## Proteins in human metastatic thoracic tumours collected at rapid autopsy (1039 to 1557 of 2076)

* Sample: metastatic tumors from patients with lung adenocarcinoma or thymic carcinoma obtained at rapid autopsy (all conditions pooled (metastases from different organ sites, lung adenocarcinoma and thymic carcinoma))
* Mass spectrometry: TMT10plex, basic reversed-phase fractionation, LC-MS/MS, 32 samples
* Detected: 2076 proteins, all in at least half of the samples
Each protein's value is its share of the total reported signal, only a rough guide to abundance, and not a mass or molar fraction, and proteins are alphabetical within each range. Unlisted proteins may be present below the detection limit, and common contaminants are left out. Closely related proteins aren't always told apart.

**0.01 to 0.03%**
ABCA3 (Phospholipid-transporting ATPase ABCA3); ABCE1 (ATP-binding cassette sub-family E member 1); ABCF1 (ATP-binding cassette sub-family F member 1); ABHD12 (Lysophosphatidylserine lipase ABHD12); ABRACL (Costars family protein ABRACL); ACAT2 (Acetyl-CoA acetyltransferase, cytosolic); ACBD3 (Golgi resident protein GCP60); ACOT9 (Acyl-coenzyme A thioesterase 9, mitochondrial); ACOX1 (Peroxisomal acyl-coenzyme A oxidase 1); ACP1 (Low molecular weight phosphotyrosine protein phosphatase); ACSL3 (Fatty acid CoA ligase Acsl3); ACSS3 (Acyl-CoA synthetase short-chain family member 3, mitochondrial); ACTR1A (Alpha-centractin); ACY1 (Aminoacylase-1); ADD1 (Alpha-adducin); ADH4 (All-trans-retinol dehydrogenase [NAD(+)] ADH4); ADK (Adenosine kinase); ADPRS (ADP-ribosylhydrolase ARH3); ADRM1 (Proteasomal ubiquitin receptor ADRM1).
AFG3L2 (Mitochondrial inner membrane m-AAA protease component AFG3L2); AGL (Glycogen debranching enzyme); AGT (Angiotensinogen); ALCAM (CD166 antigen); ALDH16A1 (Aldehyde dehydrogenase family 16 member A1); ALDOB (Fructose-bisphosphate aldolase B); AMPD2 (AMP deaminase 2); ANK2 (Ankyrin-2); ANKFY1 (Rabankyrin-5); ANKHD1/ANKRD17 (Ankyrin repeat and KH domain-containing protein 1); ANKRD22 (Ankyrin repeat domain-containing protein 22); AP1B1 (AP-1 complex subunit beta-1); AP2A2 (AP-2 complex subunit alpha-2); AP3D1 (AP-3 complex subunit delta-1); AP3S1 (AP-3 complex subunit sigma-1); API5 (Apoptosis inhibitor 5); APOA2 (Apolipoprotein A-II); APOA4 (Apolipoprotein A-IV); APOC2 (Apolipoprotein C-II).
APOE (Apolipoprotein E); APP (Amyloid-beta precursor protein); ARFGAP3 (ADP-ribosylation factor GTPase-activating protein 3); ARHGEF1 (Rho guanine nucleotide exchange factor 1); ARHGEF7 (Rho guanine nucleotide exchange factor 7); ARPC5 (Actin-related protein 2/3 complex subunit 5); ASPN (Asporin); ATL3 (Atlastin-3); ATP13A1 (Endoplasmic reticulum transmembrane helix translocase); ATP5MG (ATP synthase F(0) complex subunit g, mitochondrial); ATP5PB (ATP synthase peripheral stalk subunit b, mitochondrial); ATP6V0D1 (V-type proton ATPase subunit d 1); ATP6V1G1 (V-type proton ATPase subunit G 1); ATP6V1H (V-type proton ATPase subunit H); BAG2 (BAG family molecular chaperone regulator 2); BIN2 (Bridging integrator 2); BLVRB (Flavin reductase (NADPH)); BRK1 (Protein BRICK1); BSG (Basigin).
BZW2 (eIF5-mimic protein 1); C11orf54 (Ester hydrolase C11orf54); C1QC (Complement C1q subcomponent subunit C); C1R (Complement C1r subcomponent); C1S (Complement C1s subcomponent); C5 (Complement C5); CA3 (Carbonic anhydrase 3); CAB39 (Calcium-binding protein 39); CACYBP (Calcyclin-binding protein); CAMP (Cathelicidin antimicrobial peptide); CAPZA2 (F-actin-capping protein subunit alpha-2); CARS1 (Cysteine--tRNA ligase, cytoplasmic); CAV1 (Caveolin-1); CCAR1 (Cell division cycle and apoptosis regulator protein 1); CCDC124 (Coiled-coil domain-containing protein 124); CCDC6 (Coiled-coil domain-containing protein 6); CCDC9 (Coiled-coil domain-containing protein 9); CD59 (CD59 glycoprotein); CDC37 (Hsp90 co-chaperone Cdc37).
CDH1 (Cadherin-1); CDK5 (Cyclin-dependent kinase 5); CDK5RAP3 (CDK5 regulatory subunit-associated protein 3); CERS2 (Ceramide synthase 2); CHMP2A (Charged multivesicular body protein 2a); CHP1 (Calcineurin B homologous protein 1); CIB1 (Calcium and integrin-binding protein 1); CIRBP (Cold-inducible RNA-binding protein); CLIC6 (Chloride intracellular channel protein 6); CLPTM1L (Lipid scramblase CLPTM1L); CNBP (CCHC-type zinc finger nucleic acid binding protein); COMT (Catechol O-methyltransferase); COPZ1 (Coatomer subunit zeta-1); COX4I1 (Cytochrome c oxidase subunit 4 isoform 1, mitochondrial); COX5A (Cytochrome c oxidase subunit 5A, mitochondrial); COX7A2 (Cytochrome c oxidase subunit 7A2, mitochondrial); CPOX (Oxygen-dependent coproporphyrinogen-III oxidase, mitochondrial); CPSF3 (Cleavage and polyadenylation specificity factor subunit 3); CPSF7 (Cleavage and polyadenylation specificity factor subunit 7).
CPT1A (Carnitine O-palmitoyltransferase 1, liver isoform); CRAT (Carnitine O-acetyltransferase); CRK (Adapter molecule crk); CROCC (Rootletin); CRP (C-reactive protein); CRYAB (Alpha-crystallin B chain); CSK (Tyrosine-protein kinase CSK); CSNK1A1 (Casein kinase I isoform alpha); CSNK2A3/CSNK2A1 (Casein kinase II subunit alpha 3); CSTB (Cystatin-B); CTBP1 (C-terminal-binding protein 1); CTBP2 (C-terminal-binding protein 2); CTSS (Cathepsin S); CYB5A (Cytochrome b5); CYB5R1 (NADH-cytochrome b5 reductase 1); CYC1 (Cytochrome c1, heme protein, mitochondrial); CYRIB (CYFIP-related Rac1 interactor B); DAP (Death-associated protein 1); DDRGK1 (DDRGK domain-containing protein 1).
DDX1 (ATP-dependent RNA helicase DDX1); DDX39A (ATP-dependent RNA helicase DDX39A); DDX42 (ATP-dependent RNA helicase DDX42); DIABLO (Diablo IAP-binding mitochondrial protein); DIAPH1 (Protein diaphanous homolog 1); DKC1 (H/ACA ribonucleoprotein complex subunit DKC1); DLAT (Dihydrolipoyllysine-residue acetyltransferase component of pyruvate dehydrogenase complex, mitochondrial); DLG1 (Disks large homolog 1); DNAJB1 (DnaJ homolog subfamily B member 1); DNAJC10 (DnaJ homolog subfamily C member 10); DNAJC19 (Mitochondrial import inner membrane translocase subunit TIM14); DNAJC3 (DnaJ homolog subfamily C member 3); DOCK9 (Dedicator of cytokinesis protein 9); DPM1 (Dolichol-phosphate mannosyltransferase subunit 1); DSG2 (Desmoglein-2); DSTN (Destrin); DTYMK (Thymidylate kinase); DUSP3 (Dual specificity protein phosphatase 3); DYNC1LI2 (Cytoplasmic dynein 1 light intermediate chain 2).
ECH1 (Delta(3,5)-Delta(2,4)-dienoyl-CoA isomerase, mitochondrial); EFHD2 (EF-hand domain-containing protein D2); EGFR (Epidermal growth factor receptor); EIF2AK2 (Interferon-induced, double-stranded RNA-activated protein kinase); EIF3D (Eukaryotic translation initiation factor 3 subunit D); EIF3H (Eukaryotic translation initiation factor 3 subunit H); EIF5 (Eukaryotic translation initiation factor 5); EIF6 (Eukaryotic translation initiation factor 6); ELANE (Neutrophil elastase); ELOC (Elongin-C); EMC1 (ER membrane protein complex subunit 1); ENDOD1 (Endonuclease domain-containing 1 protein); ENG (Endoglin); EPCAM (Epithelial cell adhesion molecule); EPDR1 (Mammalian ependymin-related protein 1); EPS15L1 (Epidermal growth factor receptor substrate 15-like 1); ERBIN (Erbin); ERO1A (ERO1-like protein alpha); ETHE1 (Persulfide dioxygenase ETHE1, mitochondrial).
FABP1 (Fatty acid-binding protein, liver); FAF2 (FAS-associated factor 2); FAH (Fumarylacetoacetase); FAM3C (Protein FAM3C); FARSA (Phenylalanine--tRNA ligase alpha subunit); FBLIM1 (Filamin-binding LIM protein 1); FCHO2 (F-BAR domain only protein 2); FDXR (NADPH:adrenodoxin oxidoreductase, mitochondrial); FER1L4 (Fer-1-like protein 4); FH (Fumarate hydratase, mitochondrial); FHL1 (Four and a half LIM domains protein 1); FKBP10 (Peptidyl-prolyl cis-trans isomerase FKBP10); FKBP5 (Peptidyl-prolyl cis-trans isomerase FKBP5); FKBP8 (Peptidyl-prolyl cis-trans isomerase FKBP8); FMO5 (Flavin-containing monooxygenase 5); FNTA (Protein farnesyltransferase/geranylgeranyltransferase type-1 subunit alpha); FTO (Alpha-ketoglutarate-dependent dioxygenase FTO); FUBP3 (Far upstream element-binding protein 3); FUCA1 (Tissue alpha-L-fucosidase).
FXR2 (RNA-binding protein FXR2); GATD3 (Glutamine amidotransferase-like class 1 domain-containing protein 3, mitochondrial); GBE1 (1,4-alpha-glucan-branching enzyme); GIMAP1 (GTPase IMAP family member 1); GIMAP4/GIMAP6 (GTPase IMAP family member 4); GLA (Alpha-galactosidase A); GLO1 (Lactoylglutathione lyase); GMDS (GDP-mannose 4,6 dehydratase); GMPPA (Mannose-1-phosphate guanylyltransferase regulatory subunit alpha); GMPR2 (GMP reductase 2); GNA13 (Guanine nucleotide-binding protein subunit alpha-13); GNG12 (Guanine nucleotide-binding protein G(I)/G(S)/G(O) subunit gamma-12); GOLIM4 (Golgi integral membrane protein 4); GPS1 (COP9 signalosome complex subunit 1); GRN (Progranulin); GSS (Glutathione synthetase); GSTM3 (Glutathione S-transferase Mu 3); GTF2I (General transcription factor II-I); H3C15/H3-4/H3C1/… (Histone H3.2).
H6PD (GDH/6PGL endoplasmic bifunctional protein); HACD3 (Very-long-chain (3R)-3-hydroxyacyl-CoA dehydratase 3); HARS1 (Histidine--tRNA ligase, cytoplasmic); HEBP1 (Heme-binding protein 1); HEXB (Beta-hexosaminidase subunit beta); HGS (Hepatocyte growth factor-regulated tyrosine kinase substrate); HIBADH (3-hydroxyisobutyrate dehydrogenase, mitochondrial); HINT2 (Adenosine 5'-monophosphoramidase HINT2); HIP1 (Huntingtin-interacting protein 1); HIP1R (Huntingtin-interacting protein 1-related protein); HLA-C/HLA-B (HLA class I histocompatibility antigen, C alpha chain); HLA-DQB1 (HLA class II histocompatibility antigen, DQ beta 1 chain); HM13 (Signal peptide peptidase); HMGA1 (High mobility group protein HMG-I/HMG-Y); HMGB3 (High mobility group protein B3); HMGCS2 (Hydroxymethylglutaryl-CoA synthase, mitochondrial); HNMT (Histamine N-methyltransferase); HNRNPUL2 (Heterogeneous nuclear ribonucleoprotein U-like protein 2); HOPX (Homeodomain-only protein).
HPCA/NCALD/HPCAL1 (Neuron-specific calcium-binding protein hippocalcin); HSD17B11 (Estradiol 17-beta-dehydrogenase 11); IAH1 (Isoamyl acetate-hydrolyzing esterase 1 homolog); IDI1/IDI2 (Isopentenyl-diphosphate Delta-isomerase 1); IFI16/PYHIN1 (Gamma-interferon-inducible protein 16); IFI35 (Interferon-induced 35 kDa protein); IFIT1 (Antiviral innate immune response effector IFIT1); IGF2R (Cation-independent mannose-6-phosphate receptor); IGHG2 (Immunoglobulin heavy constant gamma 2); IGHV3-48/IGHV3-74/IGHV3-21/… (Immunoglobulin heavy variable 3-48); IMPA1 (Inositol monophosphatase 1); IMPDH2 (Inosine-5'-monophosphate dehydrogenase 2); INF2 (Inverted formin-2); ISOC1 (Isochorismatase domain-containing protein 1); IST1 (IST1 homolog); ISYNA1 (Inositol-3-phosphate synthase 1); ITGA3 (Integrin alpha-3); ITPR3 (Inositol 1,4,5-trisphosphate-gated calcium channel ITPR3); JPT1 (Jupiter microtubule associated homolog 1).
KCTD12 (BTB/POZ domain-containing protein KCTD12); KIAA1217 (Sickle tail protein homolog); KIF2A (Kinesin-like protein KIF2A); KPNA1/KPNA6/KPNA5 (Importin subunit alpha-5); KPNA3 (Importin subunit alpha-4); KRAS/NRAS/HRAS (GTPase KRas); LAMB3 (Laminin subunit beta-3); LARP1 (La-related protein 1); LEMD2 (LEM domain-containing protein 2); LIMA1 (LIM domain and actin-binding protein 1); LMCD1 (LIM and cysteine-rich domains protein 1); LRATD2 (Protein LRATD2); LRRC47 (Leucine-rich repeat-containing protein 47); LXN (Latexin); MAGOH/MAGOHB (Protein mago nashi homolog); MAGT1 (Dolichyl-diphosphooligosaccharide--protein glycosyltransferase subunit MAGT1); MAN2B1 (Lysosomal alpha-mannosidase); MAP1S (Microtubule-associated protein 1S); MAP4 (Microtubule-associated protein 4).
MAPK1 (Mitogen-activated protein kinase 1); MAPK3 (Mitogen-activated protein kinase 3); MAT2A (S-adenosylmethionine synthase isoform type-2); MAT2B (Methionine adenosyltransferase 2 subunit beta); MBOAT7 (Membrane-bound acylglycerophosphatidylinositol O-acyltransferase MBOAT7); MCCC2 (Methylcrotonoyl-CoA carboxylase beta chain, mitochondrial); MCM2 (DNA replication licensing factor MCM2); MCM6 (DNA replication licensing factor MCM6); MIA3 (Transport and Golgi organization protein 1 homolog); MIF (Macrophage migration inhibitory factor); MLEC (Malectin); MMP9 (Matrix metalloproteinase-9); MNDA (Myeloid cell nuclear differentiation antigen); MPRIP (Myosin phosphatase Rho-interacting protein); MRE11 (Double-strand break repair protein MRE11); MRPS26 (Small ribosomal subunit protein mS26); MSH2 (DNA mismatch repair protein Msh2); MT-CO2 (Cytochrome c oxidase subunit 2); MTA2 (Metastasis-associated protein MTA2).
MTDH (Protein LYRIC); MUC1 (Mucin-1); MYBBP1A (Myb-binding protein 1A); MYO1D (Unconventional myosin-Id); MYO1F (Unconventional myosin-If); MYO1G (Unconventional myosin-Ig); NAE1 (NEDD8-activating enzyme E1 regulatory subunit); NAGK (N-acetyl-D-glucosamine kinase); NANS (N-acetylneuraminate-9-phosphate synthase); NAT10 (RNA cytidine acetyltransferase); NCBP2 (Nuclear cap-binding protein subunit 2); NCLN (BOS complex subunit NCLN); NDUFA13 (NADH dehydrogenase [ubiquinone] 1 alpha subcomplex subunit 13); NDUFA9 (NADH dehydrogenase [ubiquinone] 1 alpha subcomplex subunit 9, mitochondrial); NDUFS2 (NADH dehydrogenase [ubiquinone] iron-sulfur protein 2, mitochondrial); NDUFS8 (NADH dehydrogenase [ubiquinone] iron-sulfur protein 8, mitochondrial); NDUFV1 (NADH dehydrogenase [ubiquinone] flavoprotein 1, mitochondrial); NIBAN1 (Protein Niban 1); NOMO1/NOMO3/NOMO2 (BOS complex subunit NOMO1).
NOP2 (28S rRNA (cytosine(4447)-C(5))-methyltransferase); NUDT5 (ADP-sugar pyrophosphatase); NUFIP2 (FMR1-interacting protein NUFIP2); NUP93 (Nuclear pore complex protein Nup93); OAS2 (2'-5'-oligoadenylate synthase 2); OAT (Ornithine aminotransferase, mitochondrial); OCIAD2 (OCIA domain-containing protein 2); OGFR (Opioid growth factor receptor); OSTF1 (Osteoclast-stimulating factor 1); OTUB1 (Ubiquitin thioesterase OTUB1); OXSR1 (Serine/threonine-protein kinase OSR1); P4HA1 (Prolyl 4-hydroxylase subunit alpha-1); PABPC4 (Polyadenylate-binding protein 4); PACSIN2 (Protein kinase C and casein kinase substrate in neurons protein 2); PALLD (Palladin); PALM2AKAP2 (PALM2-AKAP2 fusion protein); PARP4 (Protein mono-ADP-ribosyltransferase PARP4); PARP9 (Protein mono-ADP-ribosyltransferase PARP9); PBXIP1 (Pre-B-cell leukemia transcription factor-interacting protein 1).
PCCB (Propionyl-CoA carboxylase beta chain, mitochondrial); PCMT1 (Protein-L-isoaspartate(D-aspartate) O-methyltransferase); PCNP (PEST proteolytic signal-containing nuclear protein); PCYOX1 (Prenylcysteine oxidase 1); PDAP1 (28 kDa heat- and acid-stable phosphoprotein); PDCD4 (Programmed cell death protein 4); PDCD5 (Programmed cell death protein 5); PDCD6 (Programmed cell death protein 6); PDHB (Pyruvate dehydrogenase E1 component subunit beta, mitochondrial); PECAM1 (Platelet endothelial cell adhesion molecule); PEF1 (Peflin); PEPD (Xaa-Pro dipeptidase); PEX11B (Peroxisomal membrane protein 11B); PFAS (Phosphoribosylformylglycinamidine synthase); PFDN2 (Prefoldin subunit 2); PFDN6 (Prefoldin subunit 6); PGM3 (Phosphoacetylglucosamine mutase); PIP4K2A/PIP4K2B (Phosphatidylinositol 5-phosphate 4-kinase type-2 alpha); PITRM1 (Presequence protease, mitochondrial).
PKP3 (Plakophilin-3); PLAA (Phospholipase A-2-activating protein); PLD3 (5'-3' exonuclease PLD3); PLEKHA5 (Pleckstrin homology domain-containing family A member 5); PLOD3 (Multifunctional procollagen lysine hydroxylase and glycosyltransferase LH3); PMPCA (Mitochondrial-processing peptidase subunit alpha); PNN (Pinin); PNPT1 (Polyribonucleotide nucleotidyltransferase 1, mitochondrial); PON1 (Serum paraoxonase/arylesterase 1); PPA1 (Inorganic pyrophosphatase); PPA2 (Inorganic pyrophosphatase 2, mitochondrial); PPCS (Phosphopantothenate--cysteine ligase); PPID (Peptidyl-prolyl cis-trans isomerase D); PPP1R12A (Protein phosphatase 1 regulatory subunit 12A); PPP2R2A/PPP2R2D (Serine/threonine-protein phosphatase 2A 55 kDa regulatory subunit B alpha isoform); PPP5C (Serine/threonine-protein phosphatase 5); PPT1 (Palmitoyl-protein thioesterase 1); PREP (Prolyl endopeptidase); PRKCA (Protein kinase C alpha type).
PRKCSH (Glucosidase 2 subunit beta); PRPS1/PRPS2 (Ribose-phosphate pyrophosphokinase 1); PRRC2A (Protein PRRC2A); PRXL2A (Peroxiredoxin-like 2A); PSMB3 (Proteasome subunit beta type-3); PSMB5 (Proteasome subunit beta type-5); PSMB6 (Proteasome subunit beta type-6); PSMB7 (Proteasome subunit beta type-7); PSMB8 (Proteasome subunit beta type-8); PSMB9 (Proteasome subunit beta type-9); PSMD14 (26S proteasome non-ATPase regulatory subunit 14); PSMD5 (26S proteasome non-ATPase regulatory subunit 5); PSPC1 (Paraspeckle component 1); PTBP3 (Polypyrimidine tract-binding protein 3); PTK2 (Focal adhesion kinase 1); PTK7 (Inactive tyrosine-protein kinase 7); PTMA (Prothymosin alpha); PTPN1 (Tyrosine-protein phosphatase non-receptor type 1); PTPN11 (Tyrosine-protein phosphatase non-receptor type 11).
PTPN12 (Tyrosine-protein phosphatase non-receptor type 12); PTPN23 (Tyrosine-protein phosphatase non-receptor type 23); PTPN6 (Tyrosine-protein phosphatase non-receptor type 6); PUF60 (Poly(U)-binding-splicing factor PUF60); PYGL (Glycogen phosphorylase, liver form); QNG1 (Queuosine 5'-phosphate N-glycosylase/hydrolase); RAC2 (Ras-related C3 botulinum toxin substrate 2); RAI14 (Ankycorbin); RANBP2/RGPD3 (E3 SUMO-protein ligase RanBP2); RAP1GDS1 (Rap1 GTPase-GDP dissociation stimulator 1); RBBP7/RBBP4 (Histone-binding protein RBBP7); RBM12B (RNA-binding protein 12B); RBM15 (RNA-binding protein 15); RBM39 (RNA-binding protein 39); RBP4 (Retinol-binding protein 4); RCC1 (Regulator of chromosome condensation); RCC2 (Protein RCC2); RDH14 (Retinol dehydrogenase 14); REEP6 (Receptor expression-enhancing protein 6).
RHOG (Rho-related GTP-binding protein RhoG); RIDA (2-iminobutanoate/2-iminopropanoate deaminase); RPA1 (Replication protein A 70 kDa DNA-binding subunit); RPL11 (Large ribosomal subunit protein uL5); RPL30 (Large ribosomal subunit protein eL30); RPL32 (Large ribosomal subunit protein eL32); RPL38 (Large ribosomal subunit protein eL38); RPS11 (Small ribosomal subunit protein uS17); RPS26/RPS26P11 (Small ribosomal subunit protein eS26); RPS27/RPS27L (Small ribosomal subunit protein eS27); RPS28 (Small ribosomal subunit protein eS28); RPS6KA3 (Ribosomal protein S6 kinase alpha-3); RTCA (RNA 3'-terminal phosphate cyclase); RTN1 (Reticulon-1); RTRAF (RNA transcription, translation and transport factor protein); RUVBL1 (RuvB-like 1); S100A16 (Protein S100-A16); SAMM50 (Sorting and assembly machinery component 50 homolog); SART1 (U4/U6.U5 tri-snRNP-associated protein 1).
SBDS (Ribosome maturation protein SBDS); SCAMP3 (Secretory carrier-associated membrane protein 3); SCO1 (Protein SCO1 homolog, mitochondrial); SCRIB (Protein scribble homolog); SEC13 (Protein SEC13 homolog); SEC24B (Protein transport protein Sec24B); SEC24D (Protein transport protein Sec24D); SEC31A (Protein transport protein Sec31A); SERPINB9 (Serpin B9); SERPIND1 (Heparin cofactor 2); SET/SETSIP (Protein SET); SF1 (Splicing factor 1); SF3A1 (Splicing factor 3A subunit 1); SF3A2 (Splicing factor 3A subunit 2); SF3B2 (Splicing factor 3B subunit 2); SH3GLB1 (Endophilin-B1); SH3PXD2B (SH3 and PX domain-containing protein 2B); SHTN1 (Shootin-1); SIAE (Sialate O-acetylesterase).
SKP1 (S-phase kinase-associated protein 1); SLC1A5 (Neutral amino acid transporter B(0)); SLC25A11 (Mitochondrial 2-oxoglutarate/malate carrier protein); SLC25A4 (ADP/ATP translocase 1); SLC25A5 (ADP/ATP translocase 2); SLC2A1 (Solute carrier family 2, facilitated glucose transporter member 1); SLC2A3/SLC2A14 (Solute carrier family 2, facilitated glucose transporter member 3); SLC3A2 (Amino acid transporter heavy chain SLC3A2); SLIRP (SRA stem-loop-interacting RNA-binding protein, mitochondrial); SLTM (SAFB-like transcription modulator); SMARCA5/SMARCA1 (SWI/SNF-related matrix-associated actin-dependent regulator of chromatin subfamily A member 5); SMARCE1 (SWI/SNF-related matrix-associated actin-dependent regulator of chromatin subfamily E member 1); SMCHD1 (Structural maintenance of chromosomes flexible hinge domain-containing protein 1); SMS (Spermine synthase); SNRPA1 (U2 small nuclear ribonucleoprotein A'); SNRPD3 (Small nuclear ribonucleoprotein Sm D3); SNRPG/SNRPGP15 (Small nuclear ribonucleoprotein G); SNTB1 (Beta-1-syntrophin); SNU13 (NHP2-like protein 1).
SNX1 (Sorting nexin-1); SNX12 (Sorting nexin-12); SNX27 (Sorting nexin-27); SOD2 (Superoxide dismutase [Mn], mitochondrial); SORBS1 (Sorbin and SH3 domain-containing protein 1); SPATS2L (SPATS2-like protein); SPR (Sepiapterin reductase); SPTLC1 (Serine palmitoyltransferase 1); SRP14 (Signal recognition particle 14 kDa protein); SRP54 (Signal recognition particle subunit SRP54); SRP72 (Signal recognition particle subunit SRP72); SRRM2 (Serine/arginine repetitive matrix protein 2); SSRP1 (FACT complex subunit SSRP1); STARD10 (START domain-containing protein 10); STAT3 (Signal transducer and activator of transcription 3); STAT5B (Signal transducer and activator of transcription 5B); STAT6 (Signal transducer and activator of transcription 6); STING1 (Stimulator of interferon genes protein); STOML2 (Stomatin-like protein 2, mitochondrial).
STRAP (Serine-threonine kinase receptor-associated protein); STX12 (Syntaxin-12); STX7 (Syntaxin-7); STXBP2 (Syntaxin-binding protein 2); SUGT1 (Protein SGT1 homolog); SUPT16H (FACT complex subunit SPT16); SUPT5H (Transcription elongation factor SPT5); SUSD2 (Sushi domain-containing protein 2); TACSTD2 (Tumor-associated calcium signal transducer 2); TAP2 (Antigen peptide transporter 2); TAPBP (Tapasin); TBC1D24 (TBC1 domain family member 24); TBCD (Tubulin-specific chaperone D); TCERG1 (Transcription elongation regulator 1); TECR (Very-long-chain enoyl-CoA reductase); TFG (Protein TFG); THUMPD1 (THUMP domain-containing protein 1); TIMM44 (Mitochondrial import inner membrane translocase subunit TIM44); TIMM9 (Mitochondrial import inner membrane translocase subunit Tim9).
TIMP3 (Metalloproteinase inhibitor 3); TM9SF2 (Transmembrane 9 superfamily member 2); TMED2 (Transmembrane emp24 domain-containing protein 2); TMEM43 (Transmembrane protein 43); TMOD3 (Tropomodulin-3); TMPO (Lamina-associated polypeptide 2, isoform alpha); TMX1 (Thioredoxin-related transmembrane protein 1); TNXB (Tenascin-X); TOP2A/TOP2B (DNA topoisomerase 2-alpha); TP53BP1 (TP53-binding protein 1); TP53I11 (Tumor protein p53-inducible protein 11); TPD52 (Tumor protein D52); TPP2 (Tripeptidyl-peptidase 2); TPSAB1/TPSB2 (Tryptase alpha/beta-1); TRAM1 (Translocating chain-associated membrane protein 1); TRIP6 (Thyroid receptor-interacting protein 6); TRMT61A (tRNA (adenine(58)-N(1))-methyltransferase catalytic subunit TRMT61A); TSG101 (Tumor susceptibility gene 101 protein); TSN (Translin).
TUBA1A/TUBA3E (Tubulin alpha-1A chain); TUBB2A/TUBB2B (Tubulin beta-2A chain); TUBB3 (Tubulin beta-3 chain); TUBGCP2 (Gamma-tubulin complex component 2); UBA6 (Ubiquitin-like modifier-activating enzyme 6); UBR4 (E3 ubiquitin-protein ligase UBR4); UBXN1 (UBX domain-containing protein 1); UNC13D (Protein unc-13 homolog D); UNC45A (Protein unc-45 homolog A); UPF1 (Regulator of nonsense transcripts 1); UPP1 (Uridine phosphorylase 1); UQCRC1 (Cytochrome b-c1 complex subunit 1, mitochondrial); UQCRFS1/UQCRFS1P1 (Cytochrome b-c1 complex subunit Rieske, mitochondrial); UQCRQ (Cytochrome b-c1 complex subunit 8); USP9X/USP9Y (Ubiquitin carboxyl-terminal hydrolase 9X); VAMP3/VAMP2/VAMP1 (Vesicle-associated membrane protein 3); VAPB (Vesicle-associated membrane protein-associated protein B/C); VAV2 (Guanine nucleotide exchange factor VAV2); VKORC1L1 (Vitamin K epoxide reductase complex subunit 1-like protein 1).
WASF2 (Actin-binding protein WASF2); YTHDF2/YTHDF3/YTHDF1 (YTH domain-containing family protein 2); ZC3H14 (Zinc finger CCCH domain-containing protein 14); ZC3HAV1 (Zinc finger CCCH-type antiviral protein 1); ZCCHC8 (Zinc finger CCHC domain-containing protein 8); ZRANB2 (Zinc finger Ran-binding domain-containing protein 2).